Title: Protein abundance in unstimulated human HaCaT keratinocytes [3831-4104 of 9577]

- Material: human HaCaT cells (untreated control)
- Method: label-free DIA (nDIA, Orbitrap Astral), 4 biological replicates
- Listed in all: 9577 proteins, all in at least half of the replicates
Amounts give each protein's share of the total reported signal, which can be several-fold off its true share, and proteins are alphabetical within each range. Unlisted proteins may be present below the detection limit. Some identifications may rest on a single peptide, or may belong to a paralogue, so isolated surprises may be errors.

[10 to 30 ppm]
- ABCC4 ATP-binding cassette sub-family C member 4
- ACAD8 Isobutyryl-CoA dehydrogenase, mitochondrial
- ACE Angiotensin-converting enzyme
- ACSF3 Malonate--CoA ligase ACSF3, mitochondrial
- ACSS2 Acetyl-coenzyme A synthetase, cytoplasmic
- AFG2B ATPase family gene 2 protein homolog B
- AKAP8 A-kinase anchor protein 8
- AKT1 RAC-alpha serine/threonine-protein kinase
- AKT1S1 Proline-rich AKT1 substrate 1
- ALDH3B1 Aldehyde dehydrogenase family 3 member B1
- ALG6 Dolichyl pyrophosphate Man9GlcNAc2 alpha-1,3-glucosyltransferase
- AMDHD2 N-acetylglucosamine-6-phosphate deacetylase
- ANKS1A Ankyrin repeat and SAM domain-containing protein 1A
- AP1S2 AP-1 complex subunit sigma-2
- ARHGAP35 Rho GTPase-activating protein 35
- ARHGEF18 Rho guanine nucleotide exchange factor 18
- ARL6IP1 ADP-ribosylation factor-like protein 6-interacting protein 1
- ARPIN Arpin
- ARRDC1 Arrestin domain-containing protein 1
- ASF1B Histone chaperone ASF1B
- ASH2L Set1/Ash2 histone methyltransferase complex subunit ASH2
- ATP5F1E/ATP5F1EP2 ATP synthase F(1) complex subunit epsilon, mitochondrial
- ATP6AP2 Renin receptor
- ATRX Transcriptional regulator ATRX
- AVL9 Late secretory pathway protein AVL9 homolog
- BAIAP2L1 BAR/IMD domain-containing adapter protein 2-like 1
- BAK1 Bcl-2 homologous antagonist/killer
- BCAR1 Breast cancer anti-estrogen resistance protein 1
- BTAF1 TATA-binding protein-associated factor 172
- BUD23 18S rRNA (guanine-N(7))-methyltransferase
- C17orf75 Protein Njmu-R1
- CC2D1B Coiled-coil and C2 domain-containing protein 1B
- CCZ1B/CCZ1 Vacuolar fusion protein CCZ1 homolog B
- CDC40 Pre-mRNA-processing factor 17
- CDK8 Cyclin-dependent kinase 8
- CDYL Chromodomain Y-like protein
- CEP170 Centrosomal protein of 170 kDa
- CERT1 Ceramide transfer protein
- CETN1 Centrin-1
- CETN2 Centrin-2
- CIAO2A Cytosolic iron-sulfur assembly component 2A
- CLP1 Polyribonucleotide 5'-hydroxyl-kinase Clp1
- COMMD3 COMM domain-containing protein 3
- CPSF4 Cleavage and polyadenylation specificity factor subunit 4
- CWC27 Spliceosome-associated protein CWC27 homolog
- DAAM1 Disheveled-associated activator of morphogenesis 1
- DCAF1 DDB1- and CUL4-associated factor 1
- DCTN5 Dynactin subunit 5
- DCTN6 Dynactin subunit 6
- DECR2 Peroxisomal 2,4-dienoyl-CoA reductase [(3E)-enoyl-CoA-producing]
- DGCR8 Microprocessor complex subunit DGCR8
- DHX37 Probable ATP-dependent RNA helicase DHX37
- DMAC2L ATP synthase subunit s, mitochondrial
- DNMBP Dynamin-binding protein
- DPF2 Zinc finger protein ubi-d4
- DUOXA1 Dual oxidase maturation factor 1
- ELMOD2 ELMO domain-containing protein 2
- EPB41L3 Band 4.1-like protein 3
- EPS8L1 Epidermal growth factor receptor kinase substrate 8-like protein 1
- ERAL1 GTPase Era, mitochondrial
- ERBB4 Receptor tyrosine-protein kinase erbB-4
- EXOSC1 Exosome complex component CSL4
- FAM114A2 Protein FAM114A2
- FAM136A Protein FAM136A
- FAM177A1 Protein FAM177A1
- FAM20B Glycosaminoglycan xylosylkinase
- FASTKD2 FAST kinase domain-containing protein 2, mitochondrial
- FECH Ferrochelatase, mitochondrial
- FERMT2 Fermitin family homolog 2
- FNBP4 Formin-binding protein 4
- FRG1 Protein FRG1
- FTSJ1 tRNA (cytidine(32)/guanosine(34)-2'-O)-methyltransferase
- GALK2 N-acetylgalactosamine kinase
- GATD1 Glutamine amidotransferase-like class 1 domain-containing protein 1
- GDA Guanine deaminase
- GDAP1 Ganglioside-induced differentiation-associated protein 1
- GGPS1 Geranylgeranyl pyrophosphate synthase
- GINS1 DNA replication complex GINS protein PSF1
- GINS4 DNA replication complex GINS protein SLD5
- GLA Alpha-galactosidase A
- GLE1 mRNA export factor GLE1
- GMEB2 Glucocorticoid modulatory element-binding protein 2
- GNB1L Guanine nucleotide-binding protein subunit beta-like protein 1
- GNE Bifunctional UDP-N-acetylglucosamine 2-epimerase/N-acetylmannosamine kinase
- GOLGA7 Golgin subfamily A member 7
- GOLM1 Golgi membrane protein 1
- GOSR1 Golgi SNAP receptor complex member 1
- GPATCH4 G patch domain-containing protein 4
- GPR107 Protein GPR107
- GRHL2 Grainyhead-like protein 2 homolog
- GRK2 Beta-adrenergic receptor kinase 1
- GSTT2 Glutathione S-transferase theta-2
- GTF2H2 General transcription factor IIH subunit 2
- GTPBP10 GTP-binding protein 10
- HELZ2 3'-5' exoribonuclease HELZ2
- HOOK3 Protein Hook homolog 3
- HTRA1 Serine protease HTRA1
- IAH1 Isoamyl acetate-hydrolyzing esterase 1 homolog
- IBA57 Iron-sulfur cluster assembly factor IBA57, mitochondrial
- IKBKG NF-kappa-B essential modulator
- INPPL1 Phosphatidylinositol 3,4,5-trisphosphate 5-phosphatase 2
- IQGAP3 Ras GTPase-activating-like protein IQGAP3
- ITPRIP Inositol 1,4,5-trisphosphate receptor-interacting protein
- KIAA0319L Dyslexia-associated protein KIAA0319-like protein
- KIDINS220 Kinase D-interacting substrate of 220 kDa
- KIF1B Kinesin-like protein KIF1B
- KIF20A Kinesin-like protein KIF20A
- KLF5 Krueppel-like factor 5
- KRT75 Keratin, type II cytoskeletal 75
- LAMB2 Laminin subunit beta-2
- MAN1B1 Endoplasmic reticulum mannosyl-oligosaccharide 1,2-alpha-mannosidase
- MAPKAPK2 MAP kinase-activated protein kinase 2
- MBP Myelin basic protein
- MDC1 Mediator of DNA damage checkpoint protein 1
- MDK Midkine
- MEPCE 7SK snRNA methylphosphate capping enzyme
- METTL1 tRNA (guanine-N(7)-)-methyltransferase
- METTL16 RNA N(6)-adenosine-methyltransferase METTL16
- MNAT1 CDK-activating kinase assembly factor MAT1
- MOCS3 Adenylyltransferase and sulfurtransferase MOCS3
- MPZL1 Myelin protein zero-like protein 1
- MRPS30 Large ribosomal subunit protein mL65
- MRPS5 Small ribosomal subunit protein uS5m
- MRTFB Myocardin-related transcription factor B
- MT-CO1 Cytochrome c oxidase subunit 1
- MTG1 Mitochondrial ribosome-associated GTPase 1
- MTIF2 Translation initiation factor IF-2, mitochondrial
- MVB12A Multivesicular body subunit 12A
- MZT2B Mitotic-spindle organizing protein 2B
- NAA20 N-alpha-acetyltransferase 20
- NCK2 Cytoplasmic protein NCK2
- NCKIPSD NCK-interacting protein with SH3 domain
- NDUFAF2 NADH dehydrogenase [ubiquinone] 1 alpha subcomplex assembly factor 2
- NDUFS6 NADH dehydrogenase [ubiquinone] iron-sulfur protein 6, mitochondrial
- NGDN Neuroguidin
- NIPBL Nipped-B-like protein
- NLE1 Notchless protein homolog 1
- NLRX1 NLR family member X1
- NMI N-myc-interactor
- NUDT10 Diphosphoinositol polyphosphate phosphohydrolase 3-alpha
- NUDT15 Nucleotide triphosphate diphosphatase NUDT15
- NUF2 Kinetochore protein Nuf2
- OARD1 ADP-ribose glycohydrolase OARD1
- OCRL Inositol polyphosphate 5-phosphatase OCRL
- OGFOD1 Prolyl 3-hydroxylase OGFOD1
- ORC2 Origin recognition complex subunit 2
- OSBPL1A Oxysterol-binding protein-related protein 1
- OTUD6B Deubiquitinase OTUD6B
- OVCA2 Esterase OVCA2
- OXR1 Oxidation resistance protein 1
- P3H1 Prolyl 3-hydroxylase 1
- PAK4 Serine/threonine-protein kinase PAK 4
- PALM2AKAP2 PALM2-AKAP2 fusion protein
- PARG Poly(ADP-ribose) glycohydrolase
- PDCL Phosducin-like protein
- PDP1 [Pyruvate dehydrogenase [acetyl-transferring]]-phosphatase 1, mitochondrial
- PEX16 Peroxisomal membrane protein PEX16
- PGGT1B Geranylgeranyl transferase type-1 subunit beta
- PHC3 Polyhomeotic-like protein 3
- PHF8 Histone lysine demethylase PHF8
- PHIP PH-interacting protein
- PHKB Phosphorylase b kinase regulatory subunit beta
- PHKG2 Phosphorylase b kinase gamma catalytic chain, liver/testis isoform
- PHLDB1 Pleckstrin homology-like domain family B member 1
- PLOD2 Procollagen-lysine,2-oxoglutarate 5-dioxygenase 2
- PLSCR1 Phospholipid scramblase 1
- PNKP Bifunctional polynucleotide phosphatase/kinase
- PNO1 RNA-binding protein PNO1
- PNPLA6 Patatin-like phospholipase domain-containing protein 6
- POLE4 DNA polymerase epsilon subunit 4
- POLR2K DNA-directed RNA polymerases I, II, and III subunit RPABC4
- POLR3A DNA-directed RNA polymerase III subunit RPC1
- POP7 Ribonuclease P protein subunit p20
- PPFIA1 Liprin-alpha-1
- PPIL2 RING-type E3 ubiquitin-protein ligase PPIL2
- PPM1B Protein phosphatase 1B
- PPP1R9B Neurabin-2
- PRCC Proline-rich protein PRCC
- PRKD2 Serine/threonine-protein kinase D2
- PROCR Endothelial protein C receptor
- PRORP Mitochondrial ribonuclease P catalytic subunit
- PRUNE1 Exopolyphosphatase PRUNE1
- PSMG3 Proteasome assembly chaperone 3
- PTPRD Receptor-type tyrosine-protein phosphatase delta
- PTPRF Receptor-type tyrosine-protein phosphatase F
- QRICH1 Transcriptional regulator QRICH1
- RAB28 Ras-related protein Rab-28
- RAB4A Ras-related protein Rab-4A
- RAB4B Ras-related protein Rab-4B
- RAP1A Ras-related protein Rap-1A
- RAPGEF2 Rap guanine nucleotide exchange factor 2
- RBFOX2 RNA binding protein fox-1 homolog 2
- RBM12B RNA-binding protein 12B
- RBM33 RNA-binding protein 33
- RBM7 RNA-binding protein 7
- RBMS2 RNA-binding motif, single-stranded-interacting protein 2
- RBPMS RNA-binding protein with multiple splicing
- RELCH RAB11-binding protein RELCH
- RGS10 Regulator of G-protein signaling 10
- RIDA 2-iminobutanoate/2-iminopropanoate deaminase
- RING1 E3 ubiquitin-protein ligase RING1
- RMC1 Regulator of MON1-CCZ1 complex
- RPS6KB1 Ribosomal protein S6 kinase beta-1
- RRP7A Ribosomal RNA-processing protein 7 homolog A
- RSF1 Remodeling and spacing factor 1
- RSRC2 Arginine/serine-rich coiled-coil protein 2
- RTF2 Replication termination factor 2
- RTN4IP1 NAD(P)H oxidoreductase RTN4IP1, mitochondrial
- RUFY2 RUN and FYVE domain-containing protein 2
- SCAF11 Protein SCAF11
- SCAF8 SR-related and CTD-associated factor 8
- SCLY Selenocysteine lyase
- SDAD1 Protein SDA1 homolog
- SDE2 Splicing regulator SDE2
- SETD7 Histone-lysine N-methyltransferase SETD7
- SHPK Sedoheptulokinase
- SHROOM3 Protein Shroom3
- SIRT3 NAD-dependent protein deacetylase sirtuin-3, mitochondrial
- SIRT5 NAD-dependent protein deacylase sirtuin-5, mitochondrial
- SLAIN2 SLAIN motif-containing protein 2
- SLC25A15 Mitochondrial ornithine transporter 1
- SLC25A17 Peroxisomal membrane protein PMP34
- SLC35D1 Nucleotide sugar transporter SLC35D1
- SLC38A1 Sodium-coupled neutral amino acid symporter 1
- SLC52A2 Solute carrier family 52, riboflavin transporter, member 2
- SMYD3 Histone-lysine N-methyltransferase SMYD3
- SNX29 Sorting nexin-29
- SPAST Spastin
- SRGAP2 SLIT-ROBO Rho GTPase-activating protein 2
- SRR Serine racemase
- STAT2 Signal transducer and activator of transcription 2
- STRIP1 Striatin-interacting protein 1
- STRN Striatin
- SUGP1 SURP and G-patch domain-containing protein 1
- TAB1 TGF-beta-activated kinase 1 and MAP3K7-binding protein 1
- TELO2 Telomere length regulation protein TEL2 homolog
- THOC5 THO complex subunit 5
- TIMM10 Mitochondrial import inner membrane translocase subunit Tim10
- TIMMDC1 Complex I assembly factor TIMMDC1, mitochondrial
- TMBIM1 Protein lifeguard 3
- TMED1 Transmembrane emp24 domain-containing protein 1
- TMEM106B Transmembrane protein 106B
- TMEM45B Transmembrane protein 45B
- TNC Tenascin
- TRIM32 E3 ubiquitin-protein ligase TRIM32
- TRIM33 E3 ubiquitin-protein ligase TRIM33
- TRIM56 E3 ubiquitin-protein ligase TRIM56
- TRIOBP TRIO and F-actin-binding protein
- TSEN15 tRNA-splicing endonuclease subunit Sen15
- TTC19 Tetratricopeptide repeat protein 19, mitochondrial
- TTK Dual specificity protein kinase TTK
- UBE2G2 Ubiquitin-conjugating enzyme E2 G2
- UBE2Q2 Ubiquitin-conjugating enzyme E2 Q2
- UBR5 E3 ubiquitin-protein ligase UBR5
- UBR7 Putative E3 ubiquitin-protein ligase UBR7
- UPF3B Regulator of nonsense transcripts 3B
- USP28 Ubiquitin carboxyl-terminal hydrolase 28
- UTP25 U3 small nucleolar RNA-associated protein 25 homolog
- VAMP2 Vesicle-associated membrane protein 2
- VPS33A Vacuolar protein sorting-associated protein 33A
- VRK2 Serine/threonine-protein kinase VRK2
- WARS2 Tryptophan--tRNA ligase, mitochondrial
- WASHC2A WASH complex subunit 2A
- WDR45B WD repeat domain phosphoinositide-interacting protein 3
- WLS Protein wntless homolog
- WTIP Wilms tumor protein 1-interacting protein
- XPO6 Exportin-6
- YIPF6 Protein YIPF6
- YTHDC2 3'-5' RNA helicase YTHDC2
- ZC3H18 Zinc finger CCCH domain-containing protein 18
- ZMYM2 Zinc finger MYM-type protein 2
- ZNF598 E3 ubiquitin-protein ligase ZNF598
- ZNHIT2 Zinc finger HIT domain-containing protein 2
- ZWILCH Protein zwilch homolog